Title: Arabidopsis thaliana At5g25040 Probable folate-biopterin transporter 5

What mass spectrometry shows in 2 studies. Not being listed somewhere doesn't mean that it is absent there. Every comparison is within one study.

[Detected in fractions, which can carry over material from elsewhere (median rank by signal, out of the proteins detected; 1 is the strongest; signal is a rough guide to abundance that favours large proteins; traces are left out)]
  cultured cells, clathrin-coated vesicles [rank 240 of 3400 (1 study)]

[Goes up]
  leaves of 28-day-old Arabidopsis thaliana plants | pNHP1 line vs wild type | 3.5x (n=3)
  leaves of 28-day-old Arabidopsis thaliana plants | pNHP2 line vs wild type | 3.6x (n=3)